TYK2 Non-receptor tyrosine-protein kinase TYK2 in Homo sapiens

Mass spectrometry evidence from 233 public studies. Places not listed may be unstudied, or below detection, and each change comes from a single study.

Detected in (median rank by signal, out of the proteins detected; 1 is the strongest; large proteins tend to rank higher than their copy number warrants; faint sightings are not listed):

• K029A cells; no. 820 of 6600 (1 study)
• THP-1 macrophages (Homo sapiens with Vaccinia virus); no. 1200 of 7200 (1 study)
• hepatic stellate cells; no. 1400 of 6400 (1 study)
• T2 cells; no. 1400 of 4700 (1 study)
• D283 Med cells; no. 2200 of 9600 (1 study)
• MDA-MB-468 cells; no. 2000 of 6700 (3 studies, 1600 to 2200)
• NCI-H1975 cells; no. 2200 of 7900 (1 study)
• liver sinusoidal endothelial cells; no. 2000 of 6800 (1 study)
• TEX cells; no. 2400 of 6800 (1 study)
• hepatocytes; no. 2200 of 5200 (2 studies, 1400 to 3000)
• LP-1 cells; no. 2700 of 8100 (1 study)
• OPM-2 cells; no. 2800 of 8100 (1 study)
• SK-MEL-28 cells; no. 3400 of 11000 (1 study)
• monocyte-derived mature dendritic cells; no. 2000 of 3800 (1 study)
• RC-K8 cells; no. 2900 of 7800 (1 study)
• neutrophils; no. 2400 of 5000 (1 study)
• THP-1 cells (Homo sapiens with Mycobacterium marinum); no. 1900 of 3100 (1 study)
• iPSC-derived astrocytes; no. 2900 of 6900 (2 studies, 2200 to 3700)
• nasal mucosa; no. 2200 of 4000 (1 study)
• 1321N1 cells; no. 3700 of 11000 (1 study)
• SK-MEL-2 cells; no. 3000 of 6600 (1 study)
• iPSC-derived microglia; no. 3000 of 6700 (2 studies, 2100 to 3900)
• T cells; no. 2600 of 5100 (3 studies, 2600 to 3300)
• NCI-H2030 cells; no. 3300 of 7900 (1 study)
• iPSC-derived macrophages; no. 3600 of 9100 (1 study)
• A431 cells; no. 3300 of 7900 (1 study)
• pancreas; no. 3000 of 6200 (1 study)
• LM2 cells; no. 3200 of 7400 (1 study)
• JJN-3 cells; no. 3500 of 8400 (1 study)
• LS180 cells; no. 3900 of 11000 (1 study)
• NCI-H929 cells; no. 3500 of 8500 (1 study)
• AML cells; no. 3100 of 6600 (1 study)
• THP-1 cells; no. 2600 of 4800 (11 studies, middle half 2200 to 3600)
• Jurkat cells; no. 3400 of 7700 (5 studies, 2200 to 6300)
• BT-549 cells; no. 3300 of 7500 (1 study)
• SK-MEL-147 cells; no. 3500 of 8000 (1 study)
• tonsil; no. 2800 of 5000 (1 study)
• mature monocyte-derived dendritic cells (Homo sapiens with human herpesvirus 2); no. 2500 of 3800 (1 study)
• CD4+ T cells; no. 3600 of 7700 (2 studies, 3300 to 3900)
• prefrontal cortex; no. 3800 of 8500 (1 study)
• OCI-Ly1 cells; no. 3700 of 7900 (1 study)
• Kasumi-1 cells; no. 2800 of 4500 (1 study)
• lung microvascular endothelial cells; no. 2800 of 4600 (1 study)
• HEK293 cells; no. 3700 of 7700 (11 studies, middle half 3000 to 4600)
• LPS141 cells; no. 3400 of 6600 (1 study)
• SD-1 cells; no. 3200 of 5700 (1 study)
• NB4 cells; no. 3000 of 4900 (2 studies, 1900 to 4100)
• blood neutrophils; no. 3000 of 5000 (1 study)
• MDA-MB-231 cells; no. 4200 of 9300 (5 studies, 2000 to 5700)
• lentoid bodies; no. 4000 of 8700 (1 study)
• K562 cells; no. 3600 of 7000 (7 studies, 1700 to 4600)
• N/TERT-1 keratinocytes; no. 3600 of 6900 (1 study)
• cancer cell lines; no. 3700 of 7300 (1 study)
• THP-1 macrophages; no. 3300 of 5500 (5 studies, 1300 to 3500)
• peripheral blood mononuclear cells; no. 3400 of 6100 (4 studies, 1000 to 4000)
• NALM-6 cells; no. 4000 of 8100 (1 study)
• Huh7 cells; no. 4300 of 9000 (4 studies, 3100 to 5700)
• MM.1S cells; no. 3500 of 5900 (3 studies, 2800 to 4000)
• ARPE-19 cells; no. 4200 of 8300 (1 study)
• HT-1080 cells; no. 4200 of 8200 (1 study)
• melanoma cells; no. 4000 of 7400 (1 study)
• fibroblasts; no. 3800 of 6800 (3 studies, 2500 to 4700)
• MelJuSo cells; no. 3800 of 6700 (1 study)
• Ishikawa cells; no. 3900 of 6800 (1 study)
• UT-7 cells; no. 3600 of 5900 (1 study)
• lymphoma cell lines; no. 4500 of 9100 (1 study)
• HAP1 cells; no. 4500 of 9000 (2 studies, 3200 to 5900)
• dermal microvascular endothelial cells; no. 3800 of 6500 (1 study)
• mesenchymal stem cells; no. 3800 of 6300 (1 study)
• MEG-01 cells; no. 4100 of 7300 (2 studies, 3900 to 4400)
• head and neck squamous cell carcinoma tumor; no. 4700 of 9200 (1 study)
• BLM cells; no. 4300 of 7700 (1 study)
• H1299 cells; no. 4300 of 7500 (2 studies, 3900 to 4700)
• HEL cells; no. 3700 of 5500 (1 study)
• fibroblasts (Homo sapiens with Human betaherpesvirus 5); no. 4100 of 6900 (1 study)
• Ramos cells; no. 4100 of 6700 (2 studies, 3700 to 4500)
• iPSC-derived cardiomyocytes; no. 5200 of 11000 (1 study)
• MV4-11 cells; no. 4200 of 7000 (4 studies, 3600 to 5000)
• pancreatic islets; no. 4200 of 6900 (1 study)
• exocrine pancreas; no. 4100 of 6700 (1 study)
• MOLM-13 cells; no. 4400 of 7600 (2 studies, 3800 to 5000)
• OCI-AML3 cells; no. 3900 of 6000 (1 study)
• SNU-423 cells; no. 4100 of 6600 (1 study)
• MCF7 cells; no. 4300 of 7300 (7 studies, 1500 to 5400)
• COR-L24 cells; no. 4700 of 8500 (1 study)
• MEL202 R625G-DEG cells; no. 4500 of 7900 (1 study)
• U2OS cells; no. 4800 of 8700 (1 study)
• A549 cells; no. 4500 of 7700 (6 studies, 2100 to 6400)
• Ewing sarcoma cells; no. 4400 of 7300 (1 study)
• CD8+ CAR-T cells; no. 4100 of 6400 (1 study)
• SEM cells; no. 4600 of 8100 (1 study)
• liver endothelial cells; no. 4700 of 8400 (1 study)
• KYSE-270 cells; no. 4700 of 8300 (1 study)
• aortic endothelial cells; no. 4800 of 8600 (1 study)
• KM12 cells; no. 4200 of 6700 (1 study)
• white matter; no. 4300 of 6900 (1 study)
• pericytes; no. 4200 of 6500 (1 study)
• blood outgrowth endothelial cells; no. 4800 of 8300 (1 study)
• HFFF-TERT fibroblasts (Homo sapiens with human cytomegalovirus); no. 4500 of 7300 (1 study)
• lung endothelial cells; no. 4900 of 8500 (1 study)
• H441 cells; no. 4600 of 7600 (1 study)
• kidney endothelial cells; no. 4900 of 8500 (1 study)
• valve interstitial cells; no. 4600 of 7600 (1 study)
• synovial membrane; no. 4500 of 7000 (1 study)
• Hep3B2.1-7 cells; no. 4400 of 6600 (1 study)
• BT-474 cells; no. 4800 of 8000 (2 studies, 3000 to 6700)
• placenta barrier model; no. 4600 of 7200 (1 study)
• colon organoids; no. 4700 of 7500 (1 study)
• ovarian clear cell carcinoma cells; no. 4200 of 6100 (1 study)
• mesangial cells; no. 4500 of 6800 (1 study)
• Flp-In T-REx 293 cells; no. 4900 of 8300 (1 study)
• HepG2 cells; no. 4900 of 8200 (3 studies, 4600 to 5700)
• PANC-1 cells; no. 4900 of 8200 (2 studies, 4100 to 5800)
• KBM-7 cells; no. 4800 of 7500 (1 study)
• HEK293T cells; no. 5100 of 8500 (4 studies, 650 to 5800)
• choroid plexus organoids; no. 4400 of 6300 (1 study)
• pancreatic tumor; no. 4800 of 7600 (1 study)
• HCT116 cells; no. 5500 of 9700 (2 studies, 5200 to 5800)
• lung; no. 5500 of 9800 (2 studies, 5300 to 5800)
• microglia; no. 4800 of 7200 (1 study)
• cardiac endothelial cells; no. 5200 of 8400 (1 study)
• OECM-1 cells; no. 4600 of 6700 (1 study)
• HFFF2 cells (Homo sapiens with Human betaherpesvirus 5); no. 4700 of 6800 (1 study)
• organotypic epidermis; no. 4700 of 6700 (1 study)
• cultured breast cell line; no. 4800 of 6900 (1 study)
• T-ALL cells; no. 5000 of 7500 (1 study)
• PC-3 cells; no. 5100 of 7500 (3 studies, 4600 to 6200)
• MIA PaCa-2 cells; no. 5200 of 7800 (2 studies, 4600 to 5700)
• HUVEC; no. 5600 of 8900 (2 studies, 4800 to 6300)
• brain endothelial cells; no. 5500 of 8500 (1 study)
• kidney tubular epithelial cells; no. 5800 of 9200 (1 study)
• urothelial cells (Homo sapiens with BK polyomavirus); no. 5300 of 7500 (1 study)
• cultured cancer cells; no. 5600 of 8300 (1 study)
• Merkel cell carcinoma xenograft tumor (Homo sapiens with Mus musculus); no. 6300 of 11000 (1 study)
• colorectal tumor; no. 6300 of 10000 (1 study)
• endothelial colony forming cells; no. 5800 of 8300 (1 study)

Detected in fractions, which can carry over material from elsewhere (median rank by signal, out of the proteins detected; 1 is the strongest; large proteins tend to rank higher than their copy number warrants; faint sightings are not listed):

• plasma cells, cell surface; no. 340 of 3500 (1 study)
• HEK293T cells, lysosomes; no. 470 of 2700 (1 study)
• trophectoderm stem cells, extracellular vesicles; no. 550 of 2300 (1 study)
• HEK293F cells, nucleus; no. 1200 of 5100 (1 study)
• Jurkat cells, extracellular vesicles; no. 1100 of 4600 (1 study)
• LAPC-4 cells, extracellular vesicles; no. 1600 of 5600 (1 study)

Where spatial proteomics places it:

• plasma membrane; HEK293 cells, SGBS preadipocytes, THP-1 cells, A549 cells

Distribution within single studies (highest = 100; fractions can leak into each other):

• thyroid cancer cells 100, kidney cancer cell lines 99, pleura cancer cell lines 81, upper aerodigestive tract cancer cell lines 76, down to biliary tract cancer cell lines 38
• HCC1187 cells 100, MCF7 cells 89, HCC70 cells 81, BT-549 cells 71, down to HCC1954 cells 57
• MDA-MB-157 cells 100, MCF7 cells 74, HCC1143 cells 67, CAL-51 cells 66, down to HCC38 cells 41
• MDA-MB-468 cells 100, MDA-MB-231 cells 46, HCC2157 cells 45, MDA-MB-453 cells 44, down to SUM185PE cells 27
• SUP-B15 cells cell surface 100, EBV B lymphoblastoid cells cell surface 75, REH cells cell surface 70, SEM cells cell surface 60, down to RS4;11 cells cell surface 8
• CCRF-SB cells 100, COG-LL-356h cells 99, TALL-104 cells 80, COG-LL-394h cells 77, down to MOLT-4 cells 31
• COR-L24 cells 100, KYSE-270 cells 73, TT cells 27
• fractions of trophectoderm stem cells: extracellular vesicles 100
• NCI-H1975 cells 100, LPS141 cells 59, K562 cells 56, SK-MEL-2 cells 54, down to BLM cells 25
• MOLM-16 cells 100, NOMO-1 cells 45, K562 cells 21
• fractions of MDA-MB-231 cells: small extracellular vesicles 100, motile vesicles 91, blebbisomes 66, large extracellular vesicles 16

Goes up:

• DZNep vs vehicle, mock-infected, in human A549-ACE2 cells: quantified only in mock DZNep (n=4)
• DZNep vs vehicle, SARS-CoV infected, in human A549-ACE2 cells: quantified only in SARS-CoV DZNep (n=4)
• TGS1 knockdown vs control shRNA, in human acute myeloid leukaemia cells: 1.9-fold (n=3)
• STM METTL3 inhibitor vs DMSO, in cultured human cells: 1.4-fold (n=4)
• WEHI-092 (10 µM, 6 h) vs DMSO, in human DLD-1 colorectal cancer cells: 4.6-fold (n=5)
• WEHI-092 (6 h) vs DMSO, in human DLD-1 colorectal adenocarcinoma cells: 4.6-fold (n=5)
• embryoid body differentiation vs undifferentiated stem cells, in embryoid bodies differentiated from human HS980 embryonic stem cells vs human HS980 embryonic stem cells: 2.5-fold (n=3)
• auxin-induced UPF1 depletion (18 h) vs DMSO, in human HCT116 cells with auxin-inducible degron-tagged UPF1: 1.7-fold (n=5)
• chronic heat stress 39 °C for 4 days vs 37 °C, wild type, in human HEK293T cells: 1.8-fold (n=3)
• TSPAN2 overexpression vs CD63 overexpression, in extracellular vesicles from human HEK-293T cells: 1.8-fold (n=3)
• MG132 (from 2 h after infection) vs no MG132, in vaccinia virus infection at 12 h, in human HFFF-TERT fibroblasts: 1.4-fold (n=3)
• day 1 vs day 0 of neuronal differentiation, in H9 human embryonic stem cells differentiating into induced neurons by NGN2 induction: 1.6-fold (n=2)
• day 2 vs day 0 of neuronal differentiation, in H9 human embryonic stem cells differentiating into induced neurons by NGN2 induction: 2.6-fold (n=2)
• day 4 vs day 0 of neuronal differentiation, in H9 human embryonic stem cells differentiating into induced neurons by NGN2 induction: 2.5-fold (n=2)
• day 6 vs day 0 of neuronal differentiation, in H9 human embryonic stem cells differentiating into induced neurons by NGN2 induction: 2-fold (n=2); this study has 3 more such comparisons
• day 60 vs day 5 of maturation, wild type, in human iPSC-derived cardiomyocytes: 9.6-fold (n=3)
• day 60 vs day 5 of maturation, cTnC D65A mutant, in human iPSC-derived cardiomyocytes: quantified only in D65A day 60 flat (n=3)
• iPSC-derived endothelial cells (day 21) vs undifferentiated iPSCs, in human iPSC-derived endothelial cells vs human induced pluripotent stem cells: quantified only in iEC (n=3)
• day 13 of differentiation vs day 0 iPSCs, in human Ff-I01 iPSCs differentiated into hepatocyte-like cells in 2D culture: 2.3-fold (n=3)
• day 21 of differentiation vs day 0 iPSCs, in human Ff-I01 iPSCs differentiated into hepatocyte-like cells in 2D culture: 2.6-fold (n=3)
• MYLIP knockdown vs non-targeting control, in lysosomes isolated by Lyso-IP from human K562 CRISPRi cells (total lysosomal extract): 1.5-fold (n=3)
• radioresistant vs parental (radiosensitive), in human MDA-MB-231 triple-negative breast cancer cells: 2.7-fold (n=3)
• 5 uM brequinar (24 h) vs DMSO, in human PaTu-8988T pancreatic cancer cells: 1.3-fold (n=3)
• PC3 prostate cancer cells vs benign RWPE-1 cells, both in MEM, in human PC3 prostate cancer cells vs human RWPE-1 benign prostate epithelial cells: 1.8-fold (n=3)
• day 8 vs day 0 of neuronal induction, 3D culture, in human ReNcell neural stem cells differentiated into neurons: 1.5-fold (n=2)
• day 18 vs day 0 of neuronal induction, 3D culture, in human ReNcell neural stem cells differentiated into neurons: 1.7-fold (n=2)
• FT671 vs DMSO, undifferentiated, in human SH-SY5Y neuroblastoma cells: quantified only in Undiff FT671 (n=3)
• PMA-differentiated M0 macrophages vs undifferentiated THP-1 monocytes, in PMA-differentiated human THP-1 macrophages vs human THP-1 cells: 2-fold (n=3)
• 2% DMSO vs N2B27 medium without DMSO, in human naive pluripotent stem cells differentiated in 2D culture toward trophectoderm: 1.7-fold
• H2O2 (60 min) vs untreated, in chromatin fraction of human U2OS cells: 2.2-fold (n=4)

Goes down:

• gemcitabine (20 nM, 24 h) vs untreated, in human A375 melanoma cells: 1.5-fold (n=3)
• EBV infection (2 days) vs uninfected, in primary B cells isolated from human peripheral blood and cultured: 1.5-fold (n=3)
• EBV infection (4 days) vs uninfected, in primary B cells isolated from human peripheral blood and cultured: 1.3-fold (n=3)
• EBV infection (7 days) vs uninfected, in primary B cells isolated from human peripheral blood and cultured: 1.3-fold (n=3)
• vaccinia virus 12 h vs 18 h mock, in human HFFF-TERT fibroblasts: 1.3-fold (n=3)
• vaccinia virus 18 h vs 18 h mock, in human HFFF-TERT fibroblasts: 1.3-fold (n=3)
• Inflachromene (5 days) vs untreated, in proliferative early-passage human IMR90 lung fibroblasts: quantified only in untreated (n=3)
• DMAG-17 (3 days) vs untreated, in proliferative early-passage human IMR90 lung fibroblasts: quantified only in untreated (n=3)
• iPSC 201B7 vs parental dermal fibroblasts, in human induced pluripotent stem cells 201B7 vs human dermal fibroblasts HDF1388 in culture: quantified only in Fibroblasts (n=3)
• erdafitinib-resistant vs parental, in human JMSU1 bladder cancer cells: 1.9-fold (n=3)
• LNCaP prostate cancer cells vs benign RWPE-1 cells, both in MEM, in human LNCaP prostate cancer cells vs human RWPE-1 benign prostate epithelial cells: 1.5-fold (n=3)
• stimulation (anti-CD3/CD28, IL-12, IL-18, 18 h) vs IL-2 only, in IL-2 expanded human MAIT cells isolated from blood and cultured: 1.7-fold (n=4)
• tamoxifen-resistant (TAMR) vs parental, both serum-starved and unstimulated, in human MCF7 breast cancer cells: 1.6-fold (n=3)
• IFNγ (250 U/ml, 48 h) vs untreated, in human MD55A3 melanoma cells: quantified only in Untreated (n=2)
• E14 (1 µM, 18 h) vs DMSO, in human MM.1S multiple myeloma cells: 2.3-fold (n=4)
• 100 nM crenolanib vs DMSO control, in extracellular vesicles secreted by human MOLM-14 acute myeloid leukemia cells: 1.9-fold (n=3)
• 10 nM crenolanib plus 50 nM HPI-1 vs DMSO control, in extracellular vesicles secreted by human MOLM-14 acute myeloid leukemia cells: 1.7-fold (n=3)
• doxycycline-induced CDS2 knockout vs DMSO vehicle, in human OMM2.5 uveal melanoma cells expressing Cas9 with a doxycycline-inducible CDS2 sgRNA: 1.4-fold (n=3)
• compound T (48 h) vs DMSO, in human PC3 cells: 2.4-fold (n=3)
• palbociclib alone (enlarged) vs palbociclib plus Torin1 for 6 days, in human RPE1 cells arrested in G1 with palbociclib: 1.4-fold (n=3)
• 10 µM TBBPA vs DMSO (8 days), in in vitro differentiated human SGBS adipocytes: 1.9-fold (n=4)
• temozolomide for 6 days vs untreated, in human U251 glioblastoma cells under continuous temozolomide treatment: 1.9-fold (n=5)
• temozolomide for 10 days vs untreated, in human U251 glioblastoma cells under continuous temozolomide treatment: 1.6-fold (n=5)

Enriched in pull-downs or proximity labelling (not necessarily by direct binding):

• XO44 probe vs no probe, in XO44 kinase-probe pull-downs from human HEK293T cells: quantified only in probe only (n=2)
• VPS72 antibody IP vs GFP antibody IP, in native mononucleosome chromatin immunoprecipitates from human HEK293T cells: quantified only in VPS72 IP (n=2)
• PRICKLE3 miniTurboID vs miniTurboID alone, in streptavidin pull-downs of biotinylated proteins from human HEK293 T-REx cells expressing miniTurboID-V5: 3.9-fold (n=5)
• AS25 monobody pull-down vs HA4 Y87A control monobody pull-down, in streptavidin pull-downs with biotinylated monobodies from human K562 cell lysate: 75-fold (n=3)
• GFP-PRICKLE1 pull-down vs GFP alone, in anti-GFP pull-downs from human MDA-MB-231 breast cancer cells stably expressing GFP or GFP-PRICKLE1: quantified only in GFP-PRICKLE1 (n=2)
• TYK2-TurboID vs TurboID-GFP-NES, no IFN-α2, in streptavidin pull-downs of biotinylated proteins from human MRC-5/hTERT lung fibroblasts expressing TurboID fusions: quantified only in TYK2 0 min (n=3)
• TYK2-TurboID vs TurboID-GFP-NES, both with IFN-α2 for 20 min, in streptavidin pull-downs of biotinylated proteins from human MRC-5/hTERT lung fibroblasts expressing TurboID fusions: quantified only in TYK2 20 min (n=3)
• TYK2-TurboID vs TurboID-GFP-NES, both with IFN-α2 for 120 min, in streptavidin pull-downs of biotinylated proteins from human MRC-5/hTERT lung fibroblasts expressing TurboID fusions: quantified only in TYK2 120 min (n=3)
• XO44 probe vs no probe, in XO44 probe pull-downs from human MV4-11 cells: quantified only in Probe only (n=2)
• 1 µM XO44 probe vs no probe (DMSO only), in XO44 probe pull-downs from human MV4-11 cells: 4.3-fold (n=2)

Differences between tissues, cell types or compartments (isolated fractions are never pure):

• milk fat globule membrane fraction vs intact milk fat globules, in washed milk fat globules from human breast milk: 12-fold higher (n=12)
• heavy EVs vs small EVs, in conditioned medium of human DiFi colorectal cancer cells grown in a 3D hollow-fiber bioreactor: quantified only in Small EVs (n=4)
• non-vesicular fraction vs small EVs, in conditioned medium of human DiFi colorectal cancer cells grown in a 3D hollow-fiber bioreactor: quantified only in Small EVs (n=4)
• nuclear fraction vs cytoplasmic fraction, in Homo sapiens HEK293F cells: 4.8-fold higher (n=4)
• 100,000 g pellet vs 10,000 g pellet, in extracellular vesicles from conditioned medium of human Jurkat cells: 2-fold higher (n=3)
• RS4;11 B-ALL cells vs EBV B lymphoblastoid cells, in Homo sapiens cell surface: 6-fold lower (n=3)
• extracellular vesicles vs whole cell lysate, in Homo sapiens trophectoderm stem cells: quantified only in EVs (n=6)

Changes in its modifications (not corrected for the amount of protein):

• S580 phosphorylation (P29597): 30 min anti-IgM stimulation vs unstimulated, both with DMSO solvent, in human BL-2 Burkitt lymphoma cells: 1.7-fold higher (n=2)
• S580 phosphorylation (P29597): SCF (8 min) vs untreated, in human skin-derived mast cells cultured from skin: 1.6-fold lower (n=3)
• S580 phosphorylation (P29597): SCF (8 min) vs untreated, in human skin-derived mast cells cultured from foreskin tissue: 1.6-fold lower (n=3)
• T1161 phosphorylation (P29597): 10% serum (10 min) vs untreated, in human DLD-1 cells: 28-fold higher (n=4)
• Y1054 phosphotyrosine (P29597): BTK L528W vs wild-type BTK, both DMSO-treated, in human TMD8 lymphoma cells expressing BTK: 2.5-fold higher (n=2)
• Y1054 phosphotyrosine (P29597): pirtobrutinib vs DMSO in wild-type BTK cells, in human TMD8 lymphoma cells expressing BTK: 2.8-fold higher (n=2)
• Y1054 phosphotyrosine (P29597): pirtobrutinib vs DMSO in BTK L528W cells, in human TMD8 lymphoma cells expressing BTK: 2-fold higher (n=3)
• Y292 phosphotyrosine (P29597): BTK L528W vs wild-type BTK, both DMSO-treated, in human TMD8 lymphoma cells expressing BTK: 2.5-fold higher (n=2)
• Y292 phosphotyrosine (P29597): pirtobrutinib vs DMSO in wild-type BTK cells, in human TMD8 lymphoma cells expressing BTK: 1.9-fold higher (n=2)
• Y292 phosphotyrosine (P29597): pirtobrutinib vs DMSO in BTK L528W cells, in human TMD8 lymphoma cells expressing BTK: 1.3-fold higher (n=3)
• Y292 tyrosine phosphorylation (P29597): CSK inhibitor (120 min) vs DMSO, in human TMD8 B-cell lymphoma cells: 1.7-fold lower (n=3)